## Proteome of MC38 colon carcinoma tumors grown in syngeneic mice (rows 1–251 of 10066)

MC38 is a chemically induced colon adenocarcinoma line from C57BL/6 mice. Grown in immunocompetent mice of the same strain, it forms tumors that contain host immune, vascular and stromal cells as well as cancer cells. These tumors were taken whole, lysed in urea and measured by data-independent acquisition mass spectrometry, as part of a panel of mouse syngeneic models used to study responses to immune checkpoint inhibitors.

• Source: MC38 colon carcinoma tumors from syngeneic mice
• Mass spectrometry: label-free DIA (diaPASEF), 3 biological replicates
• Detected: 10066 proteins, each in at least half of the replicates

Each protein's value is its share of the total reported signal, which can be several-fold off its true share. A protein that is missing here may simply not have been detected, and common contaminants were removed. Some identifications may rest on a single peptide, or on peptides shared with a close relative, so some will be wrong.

rank	gene name	protein name	share (%)
1	Hspa1b	Heat shock 70 kDa protein 1B	1.4
2	Acta2	Actin, aortic smooth muscle	1.3
3	H4c1	Histone H4	1.1
4	Rps27a	Ubiquitin-ribosomal protein eS31 fusion protein	0.87
5	Vim	Vimentin	0.79
6	Hist1h2af	Histone H2A type 1-F	0.68
7	Gapdh	Glyceraldehyde-3-phosphate dehydrogenase	0.67
8	Lgals1	Galectin-1	0.67
9	Hsp90ab1	Heat shock protein HSP 90-beta	0.57
10	Alb	Albumin	0.52
11	Actb	Actin, cytoplasmic 1	0.52
12	Tubb4b	Tubulin beta-4B chain	0.51
13	Atp5f1b	ATP synthase F(1) complex catalytic subunit beta, mitochondrial	0.5
14	Hsp90b1	Endoplasmin	0.48
15	Hspa8	Heat shock cognate 71 kDa protein	0.46
16	Slc25a5	ADP/ATP translocase 2	0.45
17	Anxa2	Annexin A2	0.45
18	Rpl4	Large ribosomal subunit protein uL4	0.43
19	Tuba1b	Tubulin alpha-1B chain	0.42
20	Slc25a3	Solute carrier family 25 member 3	0.42
21	Pdia3	Protein disulfide-isomerase A3	0.41
22	H3c2	Histone H3.2	0.41
23	Mif	Macrophage migration inhibitory factor	0.4
24	S100a6	Protein S100-A6	0.37
25	Anxa5	Annexin A5	0.37
26	Eef1a1	Elongation factor 1-alpha 1	0.34
27	Pkm	Pyruvate kinase PKM	0.33
28	Mdh2	Malate dehydrogenase, mitochondrial	0.33
29	Serpinh1	Serpin H1	0.33
30	Actn1	Alpha-actinin-1	0.32
31	Hbb-b1	Hemoglobin subunit beta-1	0.31
32	Atp5f1a	ATP synthase F(1) complex subunit alpha, mitochondrial	0.3
33	Hspa9	Stress-70 protein, mitochondrial	0.3
34	Rps9	Small ribosomal subunit protein uS4	0.3
35	Rack1	Small ribosomal subunit protein RACK1	0.29
36	Ldha	L-lactate dehydrogenase A chain	0.29
37	Ywhaz	14-3-3 protein zeta/delta	0.28
38	Rps25	Small ribosomal subunit protein eS25	0.28
39	Hba	Hemoglobin subunit alpha	0.27
40	Txn	Thioredoxin	0.26
41	Rps16	Small ribosomal subunit protein uS9	0.26
42	Hspa5	Endoplasmic reticulum chaperone BiP	0.26
43	Rpl27a	Large ribosomal subunit protein uL15	0.26
44	Hspe1	10 kDa heat shock protein, mitochondrial	0.26
45	Fn1	Fibronectin	0.26
46	Cfl1	Cofilin-1	0.25
47	Aldoa	Fructose-bisphosphate aldolase A	0.25
48	Rps6	Small ribosomal subunit protein eS6	0.25
49	Rpl18	Large ribosomal subunit protein eL18	0.25
50	Rpl7	Large ribosomal subunit protein uL30	0.24
51	Rps3	Small ribosomal subunit protein uS3	0.24
52	Srsf1	Serine/arginine-rich splicing factor 1	0.23
53	Calr	Calreticulin	0.23
54	Rpl30	Large ribosomal subunit protein eL30	0.23
55	Hspd1	60 kDa heat shock protein, mitochondrial	0.22
56	Ywhaq	14-3-3 protein theta	0.22
57	Ppia	Peptidyl-prolyl cis-trans isomerase A	0.22
58	Rplp0	Large ribosomal subunit protein uL10	0.22
59	Hnrnpk	Heterogeneous nuclear ribonucleoprotein K	0.21
60	Tpm3	Tropomyosin alpha-3 chain	0.21
61	Rpl31	Large ribosomal subunit protein eL31	0.21
62	Rps5	Small ribosomal subunit protein uS7	0.21
63	Vcp	Transitional endoplasmic reticulum ATPase	0.21
64	Ncl	Nucleolin	0.21
65	H2bc7	Histone H2B type 1-F/J/L	0.21
66	Rps18	Small ribosomal subunit protein uS13	0.21
67	Rps13	Small ribosomal subunit protein uS15	0.21
68	Rpsa	Small ribosomal subunit protein uS2	0.2
69	Ywhab	14-3-3 protein beta/alpha	0.2
70	Rpl11	Large ribosomal subunit protein uL5	0.19
71	Hnrnpa2b1	Heterogeneous nuclear ribonucleoproteins A2/B1	0.19
72	Ran	GTP-binding nuclear protein Ran	0.18
73	Pgk1	Phosphoglycerate kinase 1	0.18
74	Phb1	Prohibitin 1	0.18
75	Ctsd	Cathepsin D	0.18
76	Rdx	Radixin	0.18
77	Rps4x	Small ribosomal subunit protein eS4	0.18
78	Pabpc1	Polyadenylate-binding protein 1	0.18
79	Hnrnpa3	Heterogeneous nuclear ribonucleoprotein A3	0.18
80	Rpl10	Large ribosomal subunit protein uL16	0.18
81	Pdia6	Protein disulfide-isomerase A6	0.18
82	Rpl19	Large ribosomal subunit protein eL19	0.18
83	Rps14	Small ribosomal subunit protein uS11	0.17
84	Rps8	Small ribosomal subunit protein eS8	0.17
85	S100a10	Protein S100-A10	0.17
86	Gnb1	Guanine nucleotide-binding protein G(I)/G(S)/G(T) subunit beta-1	0.17
87	Rab7a	Ras-related protein Rab-7a	0.17
88	Pfn1	Profilin-1	0.17
89	Rpl6	Large ribosomal subunit protein eL6	0.17
90	Arhgdia	Rho GDP-dissociation inhibitor 1	0.17
91	Slc25a4	ADP/ATP translocase 1	0.17
92	P4hb	Protein disulfide-isomerase	0.17
93	Phb2	Prohibitin-2	0.17
94	Rpl13	Large ribosomal subunit protein eL13	0.16
95	Eef2	Elongation factor 2	0.16
96	Pcbp2	Poly(rC)-binding protein 2	0.16
97	Cltc	Clathrin heavy chain 1	0.16
98	Ywhae	14-3-3 protein epsilon	0.16
99	Rpl8	Large ribosomal subunit protein uL2	0.16
100	Ddx17	Probable ATP-dependent RNA helicase DDX17	0.16
101	Eef1g	Elongation factor 1-gamma	0.16
102	Rps19	Small ribosomal subunit protein eS19	0.16
103	Pgam1	Phosphoglycerate mutase 1	0.16
104	Anxa1	Annexin A1	0.16
105	Phgdh	D-3-phosphoglycerate dehydrogenase	0.15
106	Rps12	Small ribosomal subunit protein eS12	0.15
107	Rplp2	Large ribosomal subunit protein P2	0.15
108	Vdac2	Non-selective voltage-gated ion channel VDAC2	0.15
109	Hnrnpu	Heterogeneous nuclear ribonucleoprotein U	0.15
110	Cep112	Centrosomal protein of 112 kDa	0.15
111	Rpl13a	Large ribosomal subunit protein uL13	0.15
112	Nme2	Nucleoside diphosphate kinase B	0.15
113	Myl6	Myosin light polypeptide 6	0.15
114	Rps3a	Small ribosomal subunit protein eS1	0.15
115	Rpl28	Large ribosomal subunit protein eL28	0.15
116	Got2	Aspartate aminotransferase, mitochondrial	0.15
117	Eno1	Alpha-enolase	0.14
118	Rpl22	Large ribosomal subunit protein eL22	0.14
119	Rpl18a	Large ribosomal subunit protein eL20	0.14
120	Srsf3	Serine/arginine-rich splicing factor 3	0.14
121	Esd	S-formylglutathione hydrolase	0.14
122	Rpl15	Large ribosomal subunit protein eL15	0.14
123	Lcp1	Plastin-2	0.14
124	Tf	Serotransferrin	0.14
125	Rtn4	Reticulon-4	0.14
126	Rpl7a	Large ribosomal subunit protein eL8	0.13
127	Eif4a1	Eukaryotic initiation factor 4A-I	0.13
128	Hnrnpl	Heterogeneous nuclear ribonucleoprotein L	0.13
129	Hsp90aa1	Heat shock protein HSP 90-alpha	0.13
130	Hic2	Hypermethylated in cancer 2 protein	0.13
131	Gpi	Glucose-6-phosphate isomerase	0.13
132	Cs	Citrate synthase, mitochondrial	0.13
133	Kif5b	Kinesin-1 heavy chain	0.13
134	Fbl	rRNA 2'-O-methyltransferase fibrillarin	0.13
135	Cox4i1	Cytochrome c oxidase subunit 4 isoform 1, mitochondrial	0.13
136	Hnrnph1	Heterogeneous nuclear ribonucleoprotein H	0.13
137	Nars1	Asparagine--tRNA ligase, cytoplasmic	0.13
138	Lmna	Prelamin-A/C	0.13
139	Anxa3	Annexin A3	0.12
140	Rpl14	Large ribosomal subunit protein eL14	0.12
141	Ddost	Dolichyl-diphosphooligosaccharide--protein glycosyltransferase 48 kDa subunit	0.12
142	Rps2	Small ribosomal subunit protein uS5	0.12
143	Cct3	T-complex protein 1 subunit gamma	0.12
144	Tubb2a	Tubulin beta-2A chain	0.12
145	Rps23	Small ribosomal subunit protein uS12	0.12
146	Rpl23a	Large ribosomal subunit protein uL23	0.12
147	Rpl23	Large ribosomal subunit protein uL14	0.12
148	Flna	Filamin-A	0.12
149	H2-D1	H-2 class I histocompatibility antigen, D-D alpha chain	0.12
150	Myh9	Myosin-9	0.12
151	Tpi1	Triosephosphate isomerase	0.12
152	Rps10	Small ribosomal subunit protein eS10	0.11
153	Arf1	ADP-ribosylation factor 1	0.11
154	Mthfd1l	Monofunctional C1-tetrahydrofolate synthase, mitochondrial	0.11
155	Rpl17	Large ribosomal subunit protein uL22	0.11
156	Ptbp1	Polypyrimidine tract-binding protein 1	0.11
157	Anxa4	Annexin A4	0.11
158	Snrpg	Small nuclear ribonucleoprotein G	0.11
159	Canx	Calnexin	0.11
160	Pebp1	Phosphatidylethanolamine-binding protein 1	0.11
161	Vdac1	Non-selective voltage-gated ion channel VDAC1	0.11
162	Rps27	Small ribosomal subunit protein eS27	0.11
163	Plec	Plectin	0.11
164	Rpn1	Dolichyl-diphosphooligosaccharide--protein glycosyltransferase subunit 1	0.11
165	Fkbp10	Peptidyl-prolyl cis-trans isomerase FKBP10	0.11
166	Gnai2	Guanine nucleotide-binding protein G(i) subunit alpha-2	0.11
167	Clta	Clathrin light chain A	0.11
168	Rps21	Small ribosomal subunit protein eS21	0.11
169	Atp5f1d	ATP synthase F(1) complex subunit delta, mitochondrial	0.11
170	Tcp1	T-complex protein 1 subunit alpha	0.11
171	Shmt2	Serine hydroxymethyltransferase, mitochondrial	0.11
172	Cct8	T-complex protein 1 subunit theta	0.1
173	Rps7	Small ribosomal subunit protein eS7	0.1
174	Vat1	Synaptic vesicle membrane protein VAT-1 homolog	0.1
175	Calu	Calumenin	0.1
176	Rpl34	Large ribosomal subunit protein eL34	0.1
177	Lmnb2	Lamin-B2	0.1
178	Rps15a	Small ribosomal subunit protein uS8	0.1
179	Eftud2	116 kDa U5 small nuclear ribonucleoprotein component	0.1
180	Rpl12	Large ribosomal subunit protein uL11	0.1
181	Aldh2	Aldehyde dehydrogenase, mitochondrial	0.099
182	Rpl36	Large ribosomal subunit protein eL36	0.099
183	Rpl27	Large ribosomal subunit protein eL27	0.099
184	Mtco2	Cytochrome c oxidase subunit 2	0.098
185	Dad1	Dolichyl-diphosphooligosaccharide--protein glycosyltransferase subunit DAD1	0.098
186	Gsto1	Glutathione S-transferase omega-1	0.098
187	Slc3a2	Amino acid transporter heavy chain SLC3A2	0.098
188	Rap1a	Ras-related protein Rap-1A	0.097
189	Lgals3	Galectin-3	0.097
190	Rpl5	Large ribosomal subunit protein uL18	0.097
191	Eef1d	Elongation factor 1-delta	0.096
192	Rps26	Small ribosomal subunit protein eS26	0.096
193	Srsf7	Serine/arginine-rich splicing factor 7	0.096
194	Rab5c	Ras-related protein Rab-5C	0.095
195	Myl12b	Myosin regulatory light chain 12B	0.095
196	Anp32b	Acidic leucine-rich nuclear phosphoprotein 32 family member B	0.094
197	Ganab	Neutral alpha-glucosidase AB	0.093
198	Actr3	Actin-related protein 3	0.093
199	Vdac3	Non-selective voltage-gated ion channel VDAC3	0.093
200	Hnrnpdl	Heterogeneous nuclear ribonucleoprotein D-like	0.093
201	Hnrnpab	Heterogeneous nuclear ribonucleoprotein A/B	0.092
202	Elavl1	ELAV-like protein 1	0.091
203	Stip1	Stress-induced-phosphoprotein 1	0.091
204	Pcbp1	Poly(rC)-binding protein 1	0.09
205	Tbr1	T-box brain protein 1	0.09
206	Lrrc59	Leucine-rich repeat-containing protein 59	0.09
207	Ywhag	14-3-3 protein gamma	0.09
208	Ppib	Peptidyl-prolyl cis-trans isomerase B	0.09
209	Ddx39b	Spliceosome RNA helicase Ddx39b	0.089
210	Lmnb1	Lamin-B1	0.089
211	Arpc4	Actin-related protein 2/3 complex subunit 4	0.089
212	Mybbp1a	Myb-binding protein 1A	0.089
213	Uqcrc1	Cytochrome b-c1 complex subunit 1, mitochondrial	0.089
214	Rpl3	Large ribosomal subunit protein uL3	0.088
215	Naca	Nascent polypeptide-associated complex subunit alpha, muscle-specific form	0.088
216	Hnrnpc	Heterogeneous nuclear ribonucleoproteins C1/C2	0.088
217	Flnc	Filamin-C	0.087
218	Atp5po	ATP synthase peripheral stalk subunit OSCP, mitochondrial	0.086
219	Atp5pd	ATP synthase peripheral stalk subunit d, mitochondrial	0.085
220	Ddx5	Probable ATP-dependent RNA helicase DDX5	0.085
221	Tapbp	Tapasin	0.085
222	Atp5f1c	ATP synthase F(1) complex subunit gamma, mitochondrial	0.084
223	Hnrnpd	Heterogeneous nuclear ribonucleoprotein D0	0.084
224	Rhoc	Rho-related GTP-binding protein RhoC	0.084
225	Set	Protein SET	0.084
226	Hnrnpm	Heterogeneous nuclear ribonucleoprotein M	0.084
227	Rps28	Small ribosomal subunit protein eS28	0.084
228	Rpl26	Large ribosomal subunit protein uL24	0.083
229	Col6a1	Collagen alpha-1(VI) chain	0.083
230	Prdx5	Peroxiredoxin-5, mitochondrial	0.083
231	Snu13	NHP2-like protein 1	0.082
232	Ssr4	Translocon-associated protein subunit delta	0.081
233	Cct7	T-complex protein 1 subunit eta	0.081
234	Rab6a	Ras-related protein Rab-6A	0.08
235	Ftl1	Ferritin light chain 1	0.08
236	Atp5me	ATP synthase F(0) complex subunit e, mitochondrial	0.08
237	Rpn2	Dolichyl-diphosphooligosaccharide--protein glycosyltransferase subunit 2	0.079
238	H1-3	Histone H1.3	0.079
239	Mtap	S-methyl-5'-thioadenosine phosphorylase	0.079
240	Srsf4	Serine/arginine-rich splicing factor 4	0.078
241	Rnh1	Ribonuclease inhibitor	0.078
242	Rab1a	Ras-related protein Rab-1A	0.078
243	Hsd17b10	3-hydroxyacyl-CoA dehydrogenase type-2	0.078
244	Nap1l1	Nucleosome assembly protein 1-like 1	0.077
245	Snrpe	Small nuclear ribonucleoprotein E	0.077
246	Uqcrc2	Cytochrome b-c1 complex subunit 2, mitochondrial	0.076
247	Asah1	Acid ceramidase	0.076
248	Rpl32	Large ribosomal subunit protein eL32	0.076
249	Ddx21	Nucleolar RNA helicase 2	0.075
250	Iqgap1	Ras GTPase-activating-like protein IQGAP1	0.075
251	Cox5a	Cytochrome c oxidase subunit 5A, mitochondrial	0.075

The inducible chaperone Hsp70 (Hspa1b) leads the list, alongside histones, vimentin and galectin-1. Serpin H1 and fibronectin point to a collagen-producing stroma. Albumin and haemoglobin come from blood within the tumor, and because actin isoforms share most peptides, the smooth-muscle actin entry may largely reflect total actin.